## Os10g0190000 protein (Os10g0190000) in Oryza sativa

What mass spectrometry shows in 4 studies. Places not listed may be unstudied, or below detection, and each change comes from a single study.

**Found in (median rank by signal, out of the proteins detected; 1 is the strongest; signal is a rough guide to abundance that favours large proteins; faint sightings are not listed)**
  leaf | rank 2000 of 7500 (3 studies, 1900 to 3900)
  seed | rank 2300 of 6000 (1 study)
  seedling | rank 2500 of 4200 (1 study)